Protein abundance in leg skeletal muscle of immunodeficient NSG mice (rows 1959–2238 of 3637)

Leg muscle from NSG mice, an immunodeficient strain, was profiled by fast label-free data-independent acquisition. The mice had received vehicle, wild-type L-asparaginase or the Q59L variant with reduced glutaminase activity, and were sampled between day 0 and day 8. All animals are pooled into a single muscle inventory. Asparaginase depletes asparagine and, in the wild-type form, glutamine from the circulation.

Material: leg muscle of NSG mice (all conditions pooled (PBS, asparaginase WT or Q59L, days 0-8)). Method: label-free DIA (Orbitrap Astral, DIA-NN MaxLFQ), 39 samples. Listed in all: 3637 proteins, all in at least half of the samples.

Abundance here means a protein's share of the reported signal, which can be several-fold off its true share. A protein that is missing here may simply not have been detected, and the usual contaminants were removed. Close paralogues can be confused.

| Gene name | Name | Share (ppm) | Seen in |
| --- | --- | --- | --- |
| Ssr4 | Translocon-associated protein subunit delta | 20 | 39/39 |
| Alkbh3 | Alpha-ketoglutarate-dependent dioxygenase alkB homolog 3 | 20 | 38/39 |
| Smyd5 | Protein-lysine N-trimethyltransferase SMYD5 | 20 | 39/39 |
| Osbpl9 | Oxysterol-binding protein-related protein 9 | 20 | 39/39 |
| Ttc1 | Tetratricopeptide repeat protein 1 | 20 | 39/39 |
| Alyref | THO complex subunit 4 | 20 | 39/39 |
| Ilf3 | Interleukin enhancer-binding factor 3 | 20 | 39/39 |
| Clasp2 | CLIP-associating protein 2 | 20 | 37/39 |
| Mat2b | Methionine adenosyltransferase 2 subunit beta | 20 | 38/39 |
| Mtnd5 | NADH-ubiquinone oxidoreductase chain 5 | 20 | 39/39 |
| Podn | Podocan | 20 | 37/39 |
| Acacb | Acetyl-CoA carboxylase 2 | 20 | 35/39 |
| Anpep | Aminopeptidase N | 20 | 37/39 |
| Cox6a2 | Cytochrome c oxidase subunit 6A2, mitochondrial | 19 | 39/39 |
| Arhgdib | Rho GDP-dissociation inhibitor 2 | 19 | 39/39 |
| Abhd16a | Phosphatidylserine lipase ABHD16A | 19 | 38/39 |
| Mmab | Corrinoid adenosyltransferase MMAB | 19 | 39/39 |
| Mettl26 | Methyltransferase-like 26 | 19 | 38/39 |
| Pef1 | Peflin | 19 | 38/39 |
| Sirt5 | NAD-dependent protein deacylase sirtuin-5, mitochondrial | 19 | 39/39 |
| Hebp1 | Heme-binding protein 1 | 19 | 34/39 |
| Cacybp | Calcyclin-binding protein | 19 | 39/39 |
| Perm1 | PGC-1 and ERR-induced regulator in muscle protein 1 | 19 | 39/39 |
| Mrps23 | Small ribosomal subunit protein mS23 | 19 | 39/39 |
| Naga | Alpha-N-acetylgalactosaminidase | 19 | 38/39 |
| Ppic | Peptidyl-prolyl cis-trans isomerase C | 19 | 39/39 |
| Serpina3n | Serine protease inhibitor A3N | 19 | 35/39 |
| Eif1ax | Eukaryotic translation initiation factor 1A, X-chromosomal | 19 | 39/39 |
| Yap1 | Transcriptional coactivator YAP1 | 19 | 39/39 |
| Tpd52l1 | Tumor protein D53 | 19 | 36/39 |
| Hal | Histidine ammonia-lyase | 19 | 36/39 |
| Kif13b | Kinesin family member 13B | 19 | 30/39 |
| Dhx9 | ATP-dependent RNA helicase A | 19 | 39/39 |
| Erap1 | Endoplasmic reticulum aminopeptidase 1 | 19 | 39/39 |
| Cul1 | Cullin-1 | 19 | 39/39 |
| Bcs1l | Mitochondrial chaperone BCS1 | 19 | 38/39 |
| Sec23a | Protein transport protein Sec23A | 19 | 39/39 |
| Cuedc1 | CUE domain-containing protein 1 | 19 | 39/39 |
| Golgb1 | Golgin B1 | 19 | 32/39 |
| Prps1 | Ribose-phosphate pyrophosphokinase 1 | 19 | 39/39 |
| Smc1a | Structural maintenance of chromosomes protein 1A | 19 | 36/39 |
| Cse1l | Exportin-2 | 19 | 38/39 |
| Map1s | Microtubule-associated protein 1S | 19 | 37/39 |
| Pon2 | Serum paraoxonase/arylesterase 2 | 19 | 36/39 |
| Gfer | FAD-linked sulfhydryl oxidase ALR | 19 | 37/39 |
| Fam98b | Protein FAM98B | 19 | 39/39 |
| Adprs | ADP-ribosylhydrolase ARH3 | 19 | 38/39 |
| Strn3 | Striatin-3 | 19 | 39/39 |
| Dst | Dystonin | 19 | 39/39 |
| Cobl | Protein cordon-bleu | 19 | 39/39 |
| Srsf4 | Serine/arginine-rich splicing factor 4 | 19 | 39/39 |
| Sf3a1 | Splicing factor 3A subunit 1 | 19 | 38/39 |
| Col18a1 | Collagen alpha-1(XVIII) chain | 19 | 39/39 |
| Eif3m | Eukaryotic translation initiation factor 3 subunit M | 19 | 39/39 |
| Cnksr1 | Connector enhancer of kinase suppressor of Ras 1 | 19 | 35/39 |
| Nploc4 | Nuclear protein localization protein 4 homolog | 19 | 39/39 |
| Fitm2 | Acyl-coenzyme A diphosphatase FITM2 | 19 | 37/39 |
| Szrd1 | SUZ RNA-binding domain-containing | 19 | 39/39 |
| Umps | Uridine 5'-monophosphate synthase | 19 | 26/39 |
| Hmgb2 | High mobility group protein B2 | 19 | 35/39 |
| Kpna4 | Importin subunit alpha-3 | 19 | 36/39 |
| Pde6d | Retinal rod rhodopsin-sensitive cGMP 3',5'-cyclic phosphodiesterase subunit delta | 19 | 39/39 |
| Hspa12b | Heat shock 70 kDa protein 12B | 19 | 38/39 |
| Rnmt | mRNA cap guanine-N(7) methyltransferase | 19 | 39/39 |
| Prkn | E3 ubiquitin-protein ligase parkin | 19 | 34/39 |
| Eif5b | Eukaryotic translation initiation factor 5B | 18 | 38/39 |
| Mrpl4 | Large ribosomal subunit protein uL4m | 18 | 39/39 |
| Ptgr3 | Prostaglandin reductase-3 | 18 | 28/39 |
| Rps20 | Small ribosomal subunit protein uS10 | 18 | 39/39 |
| Clic5 | Chloride intracellular channel protein 5 | 18 | 39/39 |
| Ttc19 | Tetratricopeptide repeat protein 19, mitochondrial | 18 | 38/39 |
| Rraga | Ras-related GTP-binding protein A | 18 | 39/39 |
| Add1 | Alpha-adducin | 18 | 37/39 |
| Cyrib | CYFIP-related Rac1 interactor B | 18 | 38/39 |
| Lemd2 | LEM domain-containing protein 2 | 18 | 36/39 |
| Tial1 | Nucleolysin TIAR | 18 | 37/39 |
| Ipo5 | Importin-5 | 18 | 36/39 |
| Slc25a1 | Tricarboxylate transport protein, mitochondrial | 18 | 25/39 |
| Fermt2 | Fermitin family homolog 2 | 18 | 39/39 |
| Gimap4 | GTPase IMAP family member 4 | 18 | 37/39 |
| Ublcp1 | Ubiquitin-like domain-containing CTD phosphatase 1 | 18 | 39/39 |
| Mrps5 | Small ribosomal subunit protein uS5m | 18 | 39/39 |
| Slc16a1 | Monocarboxylate transporter 1 | 18 | 39/39 |
| U2af2 | Splicing factor U2AF 65 kDa subunit | 18 | 39/39 |
| Rab12 | Ras-related protein Rab-12 | 18 | 39/39 |
| Rcc1 | Regulator of chromosome condensation | 18 | 39/39 |
| Mia3 | Transport and Golgi organization protein 1 homolog | 18 | 38/39 |
| Myh14 | Myosin-14 | 18 | 31/39 |
| S100b | Protein S100-B | 18 | 38/39 |
| Prkab1 | 5'-AMP-activated protein kinase subunit beta-1 | 18 | 36/39 |
| Echdc3 | Enoyl-CoA hydratase domain-containing protein 3, mitochondrial | 18 | 39/39 |
| Sparcl1 | SPARC-like protein 1 | 18 | 36/39 |
| Gpc1 | Glypican-1 | 18 | 39/39 |
| Bag5 | BAG family molecular chaperone regulator 5 | 18 | 34/39 |
| Flot2 | Flotillin-2 | 18 | 39/39 |
| Egln1 | Egl nine homolog 1 | 18 | 37/39 |
| Csl | Citrate synthase | 18 | 27/39 |
| Sgcd | Delta-sarcoglycan | 18 | 39/39 |
| Kank3 | KN motif and ankyrin repeat domain-containing protein 3 | 18 | 35/39 |
| Prpsap2 | Phosphoribosyl pyrophosphate synthase-associated protein 2 | 18 | 39/39 |
| Rbm14 | RNA-binding protein 14 | 18 | 39/39 |
| Lsm2 | U6 snRNA-associated Sm-like protein LSm2 | 18 | 36/39 |
| Plbd2 | Putative phospholipase B-like 2 | 18 | 38/39 |
| Sparc | SPARC | 18 | 35/39 |
| Bsdc1 | BSD domain-containing protein 1 | 18 | 39/39 |
| Bag6 | Large proline-rich protein BAG6 | 18 | 39/39 |
| Hexim1 | Protein HEXIM1 | 18 | 34/39 |
| Cnn3 | Calponin-3 | 18 | 39/39 |
| Enpp4 | Bis(5'-adenosyl)-triphosphatase enpp4 | 18 | 39/39 |
| Hexa | Beta-hexosaminidase subunit alpha | 18 | 39/39 |
| Cpeb4 | Cytoplasmic polyadenylation element-binding protein 4 | 18 | 36/39 |
| Mrps15 | Small ribosomal subunit protein uS15m | 18 | 37/39 |
| Etf1 | Eukaryotic peptide chain release factor subunit 1 | 18 | 39/39 |
| Hnrnph3 | Heterogeneous nuclear ribonucleoprotein H3 | 18 | 39/39 |
| Bccip | BRCA2 and CDKN1A-interacting protein | 18 | 32/39 |
| Dek | Protein DEK | 18 | 34/39 |
| Bcap29 | B-cell receptor-associated protein 29 | 18 | 33/39 |
| Rfk | Riboflavin kinase | 18 | 37/39 |
| Limd1 | LIM domain-containing protein 1 | 18 | 39/39 |
| Cdv3 | Protein CDV3 | 18 | 38/39 |
| Rock2 | Rho-associated protein kinase 2 | 18 | 38/39 |
| Tcerg1 | Transcription elongation regulator 1 | 18 | 38/39 |
| Lama5 | Laminin subunit alpha-5 | 18 | 37/39 |
| Tgfb1i1 | Transforming growth factor beta-1-induced transcript 1 protein | 18 | 33/39 |
| Ufl1 | E3 UFM1-protein ligase 1 | 18 | 39/39 |
| Syne1 | Nesprin-1 | 18 | 32/39 |
| Col6a6 | Collagen alpha-6(VI) chain | 18 | 38/39 |
| Mrpl38 | Large ribosomal subunit protein mL38 | 18 | 39/39 |
| Snrpd1 | Small nuclear ribonucleoprotein Sm D1 | 18 | 39/39 |
| Tceal5 | Transcription elongation factor A protein-like 5 | 18 | 36/39 |
| Rcn2 | Reticulocalbin-2 | 18 | 39/39 |
| Pde4dip | Myomegalin | 18 | 39/39 |
| Stt3a | Dolichyl-diphosphooligosaccharide--protein glycosyltransferase subunit STT3A | 18 | 33/39 |
| Pals2 | Protein PALS2 | 17 | 39/39 |
| Mbl2 | Mannose-binding protein C | 17 | 39/39 |
| Eif4g2 | Eukaryotic translation initiation factor 4 gamma 2 | 17 | 39/39 |
| Vps28 | Vacuolar protein sorting-associated protein 28 homolog | 17 | 39/39 |
| Snx27 | Sorting nexin-27 | 17 | 36/39 |
| Snu13 | NHP2-like protein 1 | 17 | 39/39 |
| Hint3 | Adenosine 5'-monophosphoramidase HINT3 | 17 | 39/39 |
| Ptp4a2 | Protein tyrosine phosphatase type IVA 2 | 17 | 32/39 |
| Stmn1 | Stathmin | 17 | 36/39 |
| Cadm3 | Cell adhesion molecule 3 | 17 | 23/39 |
| Ndufaf1 | Complex I intermediate-associated protein 30, mitochondrial | 17 | 39/39 |
| Mri1 | Methylthioribose-1-phosphate isomerase | 17 | 38/39 |
| Serhl | Serine hydrolase-like protein | 17 | 36/39 |
| Ndufaf4 | NADH dehydrogenase [ubiquinone] 1 alpha subcomplex assembly factor 4 | 17 | 39/39 |
| Rps27l | Small ribosomal subunit protein eS27-like | 17 | 31/39 |
| Bckdk | Branched-chain alpha-ketoacid dehydrogenase kinase | 17 | 39/39 |
| Filip1 | Filamin-A-interacting protein 1 | 17 | 39/39 |
| Mcfd2 | Multiple coagulation factor deficiency protein 2 homolog | 17 | 20/39 |
| Uso1 | General vesicular transport factor p115 | 17 | 38/39 |
| Jpt2 | Jupiter microtubule associated homolog 2 | 17 | 36/39 |
| Micu3 | Calcium uptake protein 3, mitochondrial | 17 | 33/39 |
| Mrpl24 | Large ribosomal subunit protein uL24m | 17 | 33/39 |
| Mapk3 | Mitogen-activated protein kinase 3 | 17 | 26/39 |
| Orm2 | Alpha-1-acid glycoprotein 2 | 17 | 25/39 |
| Bles03 | UPF0696 protein C11orf68 homolog | 17 | 39/39 |
| Mrto4 | mRNA turnover protein 4 homolog | 17 | 31/39 |
| Hgs | Hepatocyte growth factor-regulated tyrosine kinase substrate | 17 | 39/39 |
| Gar1 | H/ACA ribonucleoprotein complex subunit 1 | 17 | 38/39 |
| Lamtor3 | Ragulator complex protein LAMTOR3 | 17 | 32/39 |
| F12 | Coagulation factor XII | 17 | 34/39 |
| Fhit | Bis(5'-adenosyl)-triphosphatase | 17 | 31/39 |
| Emc8 | ER membrane protein complex subunit 8 | 17 | 39/39 |
| Snrpa1 | U2 small nuclear ribonucleoprotein A' | 17 | 39/39 |
| Mrpl22 | Large ribosomal subunit protein uL22m | 17 | 39/39 |
| Abcb8 | Mitochondrial potassium channel ATP-binding subunit | 17 | 38/39 |
| Mrpl10 | Large ribosomal subunit protein uL10m | 17 | 36/39 |
| Mrpl13 | Large ribosomal subunit protein uL13m | 17 | 39/39 |
| Gna11 | Guanine nucleotide-binding protein subunit alpha-11 | 17 | 37/39 |
| Dync1li2 | Cytoplasmic dynein 1 light intermediate chain 2 | 17 | 39/39 |
| Snx6 | Sorting nexin-6 | 17 | 38/39 |
| Arih2 | E3 ubiquitin-protein ligase ARIH2 | 17 | 39/39 |
| Arfgap1 | ADP-ribosylation factor GTPase-activating protein 1 | 17 | 37/39 |
| Cpn2 | Carboxypeptidase N subunit 2 | 17 | 37/39 |
| Tango2 | Transport and Golgi organization 2 homolog | 17 | 35/39 |
| Nostrin | Nostrin | 17 | 21/39 |
| Gss | Glutathione synthetase | 17 | 39/39 |
| Numa1 | Nuclear mitotic apparatus protein 1 | 17 | 39/39 |
| Arhgap17 | Rho GTPase-activating protein 17 | 17 | 39/39 |
| Atp6v1g1 | V-type proton ATPase subunit G 1 | 17 | 36/39 |
| Unc119b | Protein unc-119 homolog B | 17 | 37/39 |
| Mrpl41 | Large ribosomal subunit protein mL41 | 17 | 39/39 |
| Ctsl | Procathepsin L | 17 | 39/39 |
| Rps27 | Small ribosomal subunit protein eS27 | 17 | 36/39 |
| Stub1 | E3 ubiquitin-protein ligase CHIP | 17 | 37/39 |
| Pnpla8 | Calcium-independent phospholipase A2-gamma | 17 | 24/39 |
| Snap29 | Synaptosomal-associated protein 29 | 17 | 39/39 |
| Rbm12 | RNA-binding protein 12 | 17 | 34/39 |
| Timm21 | Mitochondrial import inner membrane translocase subunit Tim21 | 17 | 37/39 |
| Hectd1 | E3 ubiquitin-protein ligase HECTD1 | 17 | 39/39 |
| Tmed5 | Transmembrane emp24 domain-containing protein 5 | 17 | 36/39 |
| Inppl1 | Phosphatidylinositol 3,4,5-trisphosphate 5-phosphatase 2 | 17 | 39/39 |
| Apod | Apolipoprotein D | 17 | 26/39 |
| E0CYV9 | Uncharacterized protein C4orf54 homolog | 17 | 39/39 |
| Hspbp1 | Hsp70-binding protein 1 | 17 | 37/39 |
| Sh3kbp1 | SH3 domain-containing kinase-binding protein 1 | 17 | 37/39 |
| Ptbp1 | Polypyrimidine tract-binding protein 1 | 17 | 39/39 |
| C8b | Complement component C8 beta chain | 17 | 37/39 |
| Stt3b | Dolichyl-diphosphooligosaccharide--protein glycosyltransferase subunit STT3B | 17 | 36/39 |
| Rufy1 | RUN and FYVE domain-containing protein 1 | 16 | 32/39 |
| Fyco1 | FYVE and coiled-coil domain-containing protein 1 | 16 | 39/39 |
| Bzw1 | eIF5-mimic protein 2 | 16 | 35/39 |
| Tjap1 | Tight junction-associated protein 1 | 16 | 26/39 |
| Arl2 | ADP-ribosylation factor-like protein 2 | 16 | 33/39 |
| Fmr1 | Fragile X messenger ribonucleoprotein 1 | 16 | 35/39 |
| Qrsl1 | Glutamyl-tRNA(Gln) amidotransferase subunit A, mitochondrial | 16 | 38/39 |
| Adhfe1 | Hydroxyacid-oxoacid transhydrogenase, mitochondrial | 16 | 38/39 |
| Lman2l | VIP36-like protein | 16 | 30/39 |
| Srm | Spermidine synthase | 16 | 34/39 |
| Agpat1 | 1-acyl-sn-glycerol-3-phosphate acyltransferase alpha | 16 | 36/39 |
| Itga5 | Integrin alpha-5 | 16 | 32/39 |
| Huwe1 | E3 ubiquitin-protein ligase HUWE1 | 16 | 37/39 |
| Psat1 | Phosphoserine aminotransferase | 16 | 32/39 |
| Nos1 | Nitric oxide synthase 1 | 16 | 39/39 |
| Esyt1 | Extended synaptotagmin-1 | 16 | 38/39 |
| Coro1c | Coronin-1C | 16 | 36/39 |
| Gstt2 | Glutathione S-transferase theta-2 | 16 | 38/39 |
| Ifi204 | Interferon-activable protein 204 | 16 | 37/39 |
| Tomm40 | Mitochondrial import receptor subunit TOM40 homolog | 16 | 37/39 |
| Hdac6 | Protein deacetylase HDAC6 | 16 | 38/39 |
| Son | Protein SON | 16 | 39/39 |
| Pggt1b | Geranylgeranyl transferase type-1 subunit beta | 16 | 36/39 |
| Rbp1 | Retinol-binding protein 1 | 16 | 34/39 |
| Chmp3 | Charged multivesicular body protein 3 | 16 | 36/39 |
| Smpdl3a | Cyclic GMP-AMP phosphodiesterase SMPDL3A | 16 | 39/39 |
| Letm1 | Mitochondrial proton/calcium exchanger protein | 16 | 39/39 |
| Zc3h15 | Zinc finger CCCH domain-containing protein 15 | 16 | 39/39 |
| Ubap2 | Ubiquitin-associated protein 2 | 16 | 39/39 |
| Myg1 | MYG1 exonuclease | 16 | 39/39 |
| Dctn4 | Dynactin subunit 4 | 16 | 39/39 |
| Nek7 | Serine/threonine-protein kinase Nek7 | 16 | 34/39 |
| Pcp4l1 | Purkinje cell protein 4-like protein 1 | 16 | 37/39 |
| Mapkapk2 | MAP kinase-activated protein kinase 2 | 16 | 38/39 |
| Thy1 | Thy-1 membrane glycoprotein | 16 | 38/39 |
| Hmox2 | Heme oxygenase 2 | 16 | 39/39 |
| Tcea1 | Transcription elongation factor A protein 1 | 16 | 35/39 |
| Lrp1 | Prolow-density lipoprotein receptor-related protein 1 | 16 | 37/39 |
| Lrrc39 | Leucine-rich repeat-containing protein 39 | 16 | 37/39 |
| Tmed2 | Transmembrane emp24 domain-containing protein 2 | 16 | 37/39 |
| Trnt1 | CCA tRNA nucleotidyltransferase 1, mitochondrial | 16 | 39/39 |
| Atxn2l | Ataxin-2-like protein | 16 | 38/39 |
| Gls | Glutaminase kidney isoform, mitochondrial | 16 | 39/39 |
| Pdxp | Chronophin | 16 | 38/39 |
| Eif4g3 | Eukaryotic translation initiation factor 4 gamma 3 | 16 | 38/39 |
| Ipo7 | Importin-7 | 16 | 36/39 |
| Man2c1 | Alpha-mannosidase 2C1 | 16 | 39/39 |
| Gamt | Guanidinoacetate N-methyltransferase | 16 | 35/39 |
| Trim16 | Tripartite motif-containing protein 16 | 16 | 35/39 |
| Rab5c | Ras-related protein Rab-5C | 16 | 38/39 |
| Nadk2 | NAD kinase 2, mitochondrial | 16 | 39/39 |
| Nudt21 | Cleavage and polyadenylation specificity factor subunit 5 | 16 | 34/39 |
| Sec31a | Protein transport protein Sec31A | 16 | 37/39 |
| Pnn | Pinin | 16 | 39/39 |
| Hyi | Putative hydroxypyruvate isomerase | 16 | 35/39 |
| Gtpbp1 | GTP-binding protein 1 | 16 | 37/39 |
| Ube2g1 | Ubiquitin-conjugating enzyme E2 G1 | 16 | 35/39 |
| Phgdh | D-3-phosphoglycerate dehydrogenase | 16 | 32/39 |
| Bag1 | BAG family molecular chaperone regulator 1 | 16 | 37/39 |
| Clpx | ATP-dependent clpX-like chaperone, mitochondrial | 16 | 39/39 |
| Pcnt | Pericentrin | 16 | 34/39 |
| Deptor | DEP domain-containing mTOR-interacting protein | 16 | 39/39 |
| Gpat4 | Glycerol-3-phosphate acyltransferase 4 | 16 | 23/39 |
| Ppp1r1a | Protein phosphatase 1 regulatory subunit 1A | 16 | 33/39 |
| Stam | Signal transducing adapter molecule 1 | 16 | 39/39 |
| Tbrg4 | FAST kinase domain-containing protein 4 | 16 | 28/39 |
| Acad11 | Acyl-CoA dehydrogenase family member 11 | 16 | 37/39 |
| Akap9 | A-kinase anchor protein 9 | 16 | 31/39 |
| Spag7 | Sperm-associated antigen 7 | 16 | 36/39 |
| Nck2 | Cytoplasmic protein NCK2 | 16 | 37/39 |
| Hlcs | Biotin--protein ligase | 16 | 35/39 |
| Dars2 | Aspartate--tRNA ligase, mitochondrial | 16 | 39/39 |
| Mrps2 | Small ribosomal subunit protein uS2m | 16 | 32/39 |
| Hnrnpr | Heterogeneous nuclear ribonucleoprotein Q | 16 | 39/39 |
| Sf3a3 | Splicing factor 3A subunit 3 | 16 | 37/39 |
| Psph | Phosphoserine phosphatase | 16 | 37/39 |
| Mrpl44 | Large ribosomal subunit protein mL44 | 16 | 36/39 |
| Slc4a1 | Band 3 anion transport protein | 16 | 39/39 |
| Srp54 | Signal recognition particle subunit SRP54 | 15 | 29/39 |